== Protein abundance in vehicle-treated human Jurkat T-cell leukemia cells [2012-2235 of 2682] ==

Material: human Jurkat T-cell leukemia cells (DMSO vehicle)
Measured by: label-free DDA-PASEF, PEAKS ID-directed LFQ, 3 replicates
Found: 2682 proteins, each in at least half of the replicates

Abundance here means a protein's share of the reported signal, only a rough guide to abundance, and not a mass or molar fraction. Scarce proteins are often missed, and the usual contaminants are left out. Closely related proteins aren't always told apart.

USP22 (Ubiquitin carboxyl-terminal hydrolase 22): 17 ppm, seen in 2 of 3; RRP7A (Ribosomal RNA-processing protein 7 homolog A): 17 ppm, seen in 2 of 3; NDUFAF1 (Complex I intermediate-associated protein 30, mitochondrial): 17 ppm; ARMC6 (Armadillo repeat-containing protein 6): 17 ppm; APEH (Acylamino-acid-releasing enzyme): 17 ppm; PAF1 (RNA polymerase II-associated factor 1 homolog): 17 ppm; FAM162A (Protein FAM162A): 17 ppm; DOCK10 (Dedicator of cytokinesis protein 10): 17 ppm.
RMND5A (E3 ubiquitin-protein transferase RMND5A): 17 ppm; HMG20A (High mobility group protein 20A): 17 ppm; CBFB (Core-binding factor subunit beta): 17 ppm; DCP1A (mRNA-decapping enzyme 1A): 17 ppm; TMA16 (Translation machinery-associated protein 16): 17 ppm; PTPN6 (Tyrosine-protein phosphatase non-receptor type 6): 17 ppm, seen in 2 of 3; EIF6 (Eukaryotic translation initiation factor 6): 17 ppm, seen in 2 of 3; LZIC (Protein LZIC): 17 ppm.
IMPA1 (Inositol monophosphatase 1): 17 ppm; VPS45 (Vacuolar protein sorting-associated protein 45): 17 ppm; ATG16L1 (Autophagy-related protein 16-1): 16 ppm; PRKCB (Protein kinase C beta type): 16 ppm; RPP40 (Ribonuclease P protein subunit p40): 16 ppm, seen in 2 of 3; NUP210 (Nuclear pore membrane glycoprotein 210): 16 ppm; IRAK4 (Interleukin-1 receptor-associated kinase 4): 16 ppm; SGF29 (SAGA-associated factor 29): 16 ppm.
THOC1 (THO complex subunit 1): 16 ppm; DCAF13 (DDB1- and CUL4-associated factor 13): 16 ppm; RDH11 (Retinol dehydrogenase 11): 16 ppm; SYF2 (Pre-mRNA-splicing factor SYF2): 16 ppm; ARFIP1 (Arfaptin-1): 16 ppm; ZC3H7B (Zinc finger CCCH domain-containing protein 7B): 16 ppm; SH2D1A (SH2 domain-containing protein 1A): 16 ppm, seen in 2 of 3; GIGYF2 (GRB10-interacting GYF protein 2): 16 ppm.
UBXN7 (UBX domain-containing protein 7): 16 ppm; CASKIN2 (Caskin-2): 16 ppm; SYMPK (Symplekin): 16 ppm; PECAM1 (Platelet endothelial cell adhesion molecule): 16 ppm; NELFA (Negative elongation factor A): 16 ppm; CWC25 (Pre-mRNA-splicing factor CWC25 homolog): 16 ppm; BICD2 (Protein bicaudal D homolog 2): 16 ppm; DNAJC19 (Mitochondrial import inner membrane translocase subunit TIM14): 16 ppm.
POLB (DNA polymerase beta): 16 ppm; PARP14 (Protein mono-ADP-ribosyltransferase PARP14): 16 ppm; THUMPD3 (tRNA (guanine(6)-N(2))-methyltransferase THUMP3): 16 ppm; CCZ1 (Vacuolar fusion protein CCZ1 homolog): 16 ppm; NCAPD2 (Condensin complex subunit 1): 16 ppm; VEZF1 (Vascular endothelial zinc finger 1): 16 ppm, seen in 2 of 3; NUDT4 (Diphosphoinositol polyphosphate phosphohydrolase 2): 16 ppm; HMGN5 (High mobility group nucleosome-binding domain-containing protein 5): 16 ppm, seen in 2 of 3.
URI1 (Unconventional prefoldin RPB5 interactor 1): 16 ppm; PNO1 (RNA-binding protein PNO1): 16 ppm, seen in 2 of 3; CASC3 (Protein CASC3): 16 ppm; AGPAT5 (1-acyl-sn-glycerol-3-phosphate acyltransferase epsilon): 16 ppm; NIPBL (Nipped-B-like protein): 15 ppm; ARPC1A (Actin-related protein 2/3 complex subunit 1A): 15 ppm; RSBN1L (Lysine-specific demethylase RSBN1L): 15 ppm; TTC33 (Tetratricopeptide repeat protein 33): 15 ppm.
TCF7L2 (Transcription factor 7-like 2): 15 ppm, seen in 2 of 3; PPP4R3A (Serine/threonine-protein phosphatase 4 regulatory subunit 3A): 15 ppm; NXF1 (Nuclear RNA export factor 1): 15 ppm, seen in 2 of 3; BUD23 (18S rRNA (guanine-N(7))-methyltransferase): 15 ppm; RSL24D1 (Probable ribosome biogenesis protein RLP24): 15 ppm; PPWD1 (Peptidylprolyl isomerase domain and WD repeat-containing protein 1): 15 ppm; CSNK1D (Casein kinase I isoform delta): 15 ppm; TAL1 (T-cell acute lymphocytic leukemia protein 1): 15 ppm.
IPO7 (Importin-7): 15 ppm; ERAL1 (GTPase Era, mitochondrial): 15 ppm; PABPC5 (Polyadenylate-binding protein 5): 15 ppm, seen in 2 of 3; USE1 (Vesicle transport protein USE1): 15 ppm; SLC25A4 (ADP/ATP translocase 1): 15 ppm, seen in 2 of 3; CEP131 (Centrosomal protein of 131 kDa): 15 ppm; SUGP1 (SURP and G-patch domain-containing protein 1): 15 ppm; SPRYD4 (SPRY domain-containing protein 4): 15 ppm.
SERPINH1 (Serpin H1): 15 ppm; GSTM3 (Glutathione S-transferase Mu 3): 15 ppm; STK4 (Serine/threonine-protein kinase 4): 15 ppm, seen in 2 of 3; NIPSNAP1 (Protein NipSnap homolog 1): 15 ppm; ZNG1B (Zinc-regulated GTPase metalloprotein activator 1B): 15 ppm; SCAF1 (Splicing factor, arginine/serine-rich 19): 15 ppm; UQCRB (Cytochrome b-c1 complex subunit 7): 15 ppm; ADK (Adenosine kinase): 15 ppm.
USP16 (Ubiquitin carboxyl-terminal hydrolase 16): 15 ppm, seen in 2 of 3; SPR (Sepiapterin reductase): 15 ppm; ACTC1 (Actin, alpha cardiac muscle 1): 15 ppm, seen in 2 of 3; POLR1E (DNA-directed RNA polymerase I subunit RPA49): 15 ppm; RNF214 (RING finger protein 214): 14 ppm; DENND10 (DENN domain-containing protein 10): 14 ppm; SDF2 (Stromal cell-derived factor 2): 14 ppm; AP3B1 (AP-3 complex subunit beta-1): 14 ppm.
RACGAP1 (Rac GTPase-activating protein 1): 14 ppm; POLR3B (DNA-directed RNA polymerase III subunit RPC2): 14 ppm; MT2A (Metallothionein-2): 14 ppm; CLUH (Clustered mitochondria protein homolog): 14 ppm; RPS4Y1 (Small ribosomal subunit protein eS4, Y isoform 1): 14 ppm; NRF1 (Nuclear respiratory factor 1): 14 ppm; AKAP8L (A-kinase anchor protein 8-like): 14 ppm; SLC16A1 (Monocarboxylate transporter 1): 14 ppm, seen in 2 of 3.
ERI1 (3'-5' exoribonuclease 1): 14 ppm, seen in 2 of 3; GTF3C5 (General transcription factor 3C polypeptide 5): 14 ppm; MRPS11 (Small ribosomal subunit protein uS11m): 14 ppm; GNAI2 (Guanine nucleotide-binding protein G(i) subunit alpha-2): 14 ppm; STAMBPL1 (AMSH-like protease): 14 ppm; ZNF598 (E3 ubiquitin-protein ligase ZNF598): 14 ppm; MRPS25 (Small ribosomal subunit protein mS25): 14 ppm, seen in 2 of 3; CDK9 (Cyclin-dependent kinase 9): 14 ppm.
RAC3 (Ras-related C3 botulinum toxin substrate 3): 14 ppm; RAB5C (Ras-related protein Rab-5C): 14 ppm; LRIF1 (Ligand-dependent nuclear receptor-interacting factor 1): 14 ppm; CERT1 (Ceramide transfer protein): 14 ppm; ZNF280C (Zinc finger protein 280C): 14 ppm; TFIP11 (Tuftelin-interacting protein 11): 14 ppm; THEMIS (Protein THEMIS): 14 ppm; CRNKL1 (Crooked neck-like protein 1): 14 ppm, seen in 2 of 3.
ANKLE2 (Ankyrin repeat and LEM domain-containing protein 2): 14 ppm; SMYD3 (Histone-lysine N-methyltransferase SMYD3): 14 ppm, seen in 2 of 3; ERCC1 (DNA excision repair protein ERCC-1): 14 ppm, seen in 2 of 3; CMC2 (COX assembly mitochondrial protein 2 homolog): 14 ppm, seen in 2 of 3; ZMYM3 (Zinc finger MYM-type protein 3): 14 ppm; USP4 (Ubiquitin carboxyl-terminal hydrolase 4): 14 ppm; ZCCHC8 (Zinc finger CCHC domain-containing protein 8): 13 ppm; NUP85 (Nuclear pore complex protein Nup85): 13 ppm.
EIF1B (Eukaryotic translation initiation factor 1b): 13 ppm; NAT10 (RNA cytidine acetyltransferase): 13 ppm; PRPF18 (Pre-mRNA-splicing factor 18): 13 ppm; RPUSD2 (Pseudouridylate synthase RPUSD2): 13 ppm; RSRC1 (Serine/Arginine-related protein 53): 13 ppm; CAMK4 (Calcium/calmodulin-dependent protein kinase type IV): 13 ppm; SNRNP27 (U4/U6.U5 small nuclear ribonucleoprotein 27 kDa protein): 13 ppm; TNRC6C (Trinucleotide repeat-containing gene 6C protein): 13 ppm.
SAMM50 (Sorting and assembly machinery component 50 homolog): 13 ppm; MPI (Mannose-6-phosphate isomerase): 13 ppm; MAP3K7 (Mitogen-activated protein kinase kinase kinase 7): 13 ppm; SMC6 (Structural maintenance of chromosomes protein 6): 13 ppm; SH3GLB1 (Endophilin-B1): 13 ppm; EED (Polycomb protein EED): 13 ppm; HDAC2 (Histone deacetylase 2): 13 ppm; CDKN2AIP (CDKN2A-interacting protein): 13 ppm.
PAFAH1B2 (Platelet-activating factor acetylhydrolase IB subunit alpha2): 13 ppm; NHLRC2 (NHL repeat-containing protein 2): 13 ppm, seen in 2 of 3; PUS7 (Pseudouridylate synthase 7 homolog): 13 ppm; HRAS (GTPase HRas): 13 ppm; ZKSCAN1 (Zinc finger protein with KRAB and SCAN domains 1): 13 ppm; RHOT1 (Mitochondrial Rho GTPase 1): 13 ppm; UTP15 (U3 small nucleolar RNA-associated protein 15 homolog): 13 ppm; PSAP (Prosaposin): 13 ppm.
CHCHD6 (MICOS complex subunit MIC25): 13 ppm; HSPA13 (Heat shock 70 kDa protein 13): 13 ppm; ARL8B (ADP-ribosylation factor-like protein 8B): 13 ppm; ATPAF1 (ATP synthase mitochondrial F1 complex assembly factor 1): 13 ppm; RPP38 (Ribonuclease P protein subunit p38): 13 ppm; GRB2 (Growth factor receptor-bound protein 2): 13 ppm, seen in 2 of 3; PARN (Poly(A)-specific ribonuclease PARN): 13 ppm; FOXK1 (Forkhead box protein K1): 13 ppm.
ATAD2 (ATPase family AAA domain-containing protein 2): 13 ppm; MCCC2 (Methylcrotonoyl-CoA carboxylase beta chain, mitochondrial): 13 ppm; IKZF2 (Zinc finger protein Helios): 13 ppm; MNAT1 (CDK-activating kinase assembly factor MAT1): 12 ppm; HLTF (Helicase-like transcription factor): 12 ppm; SAFB2 (Scaffold attachment factor B2): 12 ppm; TAF4 (Transcription initiation factor TFIID subunit 4): 12 ppm; ARFGAP3 (ADP-ribosylation factor GTPase-activating protein 3): 12 ppm.
CFAP298 (Cilia- and flagella-associated protein 298): 12 ppm; MOB1A (MOB kinase activator 1A): 12 ppm; MRPL45 (Large ribosomal subunit protein mL45): 12 ppm; METTL2B (tRNA N(3)-cytidine methyltransferase METTL2B): 12 ppm; MCAT (Malonyl-CoA-acyl carrier protein transacylase, mitochondrial): 12 ppm; STXBP1 (Syntaxin-binding protein 1): 12 ppm; MKRN2 (E3 ubiquitin-protein ligase makorin-2): 12 ppm; TRAPPC6B (Trafficking protein particle complex subunit 6B): 12 ppm.
YEATS2 (YEATS domain-containing protein 2): 12 ppm; PDCD2 (Programmed cell death protein 2): 12 ppm; EXOC7 (Exocyst complex component 7): 12 ppm, seen in 2 of 3; TRMT1 (tRNA (guanine(26)-N(2))-dimethyltransferase): 12 ppm; PYCR1 (Pyrroline-5-carboxylate reductase 1, mitochondrial): 12 ppm; LARP7 (La-related protein 7): 12 ppm; LCK (Tyrosine-protein kinase Lck): 12 ppm, seen in 2 of 3; TENT4B (Terminal nucleotidyltransferase 4B): 12 ppm.
CSTF3 (Cleavage stimulation factor subunit 3): 12 ppm; PDHX (Pyruvate dehydrogenase protein X component, mitochondrial): 12 ppm; DNAJB11 (DnaJ homolog subfamily B member 11): 12 ppm; MTPAP (Poly(A) RNA polymerase, mitochondrial): 12 ppm; MTDH (Protein LYRIC): 12 ppm; KAT8 (Histone acetyltransferase KAT8): 12 ppm; LUZP1 (Leucine zipper protein 1): 12 ppm; CYFIP1 (Cytoplasmic FMR1-interacting protein 1): 12 ppm.
KYAT3 (Kynurenine--oxoglutarate transaminase 3): 12 ppm; NEK9 (Serine/threonine-protein kinase Nek9): 12 ppm; SPART (Spartin): 12 ppm; WDR55 (WD repeat-containing protein 55): 12 ppm; NKAPD1 (Uncharacterized protein NKAPD1): 12 ppm; KRAS (GTPase KRas): 11 ppm; EXOC1 (Exocyst complex component 1): 11 ppm; DIABLO (Diablo IAP-binding mitochondrial protein): 11 ppm.
HMG20B (SWI/SNF-related matrix-associated actin-dependent regulator of chromatin subfamily E member 1-related): 11 ppm; GIMAP4 (GTPase IMAP family member 4): 11 ppm; ADNP (Activity-dependent neuroprotector homeobox protein): 11 ppm; CUX1 (Protein CASP): 11 ppm, seen in 2 of 3; UPF2 (Regulator of nonsense transcripts 2): 11 ppm; UPF3B (Regulator of nonsense transcripts 3B): 11 ppm, seen in 2 of 3; CWC27 (Spliceosome-associated protein CWC27 homolog): 11 ppm; SAP30BP (SAP30-binding protein): 11 ppm.
PMM2 (Phosphomannomutase 2): 11 ppm; COPS5 (COP9 signalosome complex subunit 5): 11 ppm; CDK5RAP2 (CDK5 regulatory subunit-associated protein 2): 11 ppm; MBD3 (Methyl-CpG-binding domain protein 3): 11 ppm; MRPS18C (Small ribosomal subunit protein bS18m): 11 ppm, seen in 2 of 3; APOOL (MICOS complex subunit MIC27): 11 ppm, seen in 2 of 3; SPOUT1 (28S rRNA (uridine-N(3))-methyltransferase): 11 ppm, seen in 2 of 3; MRPL44 (Large ribosomal subunit protein mL44): 11 ppm.
RP2 (Protein XRP2): 11 ppm; PPIL2 (RING-type E3 ubiquitin-protein ligase PPIL2): 11 ppm; PATL1 (Protein PAT1 homolog 1): 11 ppm; MORF4L1 (Mortality factor 4-like protein 1): 11 ppm; CIZ1 (Cip1-interacting zinc finger protein): 11 ppm; MLH1 (DNA mismatch repair protein Mlh1): 11 ppm; MRPL20 (Large ribosomal subunit protein bL20m): 11 ppm; ACTL6A (Actin-like protein 6A): 11 ppm, seen in 2 of 3.
RPL26L1 (Ribosomal protein uL24-like): 11 ppm; ANXA4 (Annexin A4): 11 ppm; NDUFV1 (NADH dehydrogenase [ubiquinone] flavoprotein 1, mitochondrial): 11 ppm, seen in 2 of 3; MRPS15 (Small ribosomal subunit protein uS15m): 11 ppm; MRPL53 (Large ribosomal subunit protein mL53): 11 ppm, seen in 2 of 3; ZBTB11 (Zinc finger and BTB domain-containing protein 11): 11 ppm; ZNF830 (Zinc finger protein 830): 11 ppm; SORT1 (Sortilin): 11 ppm.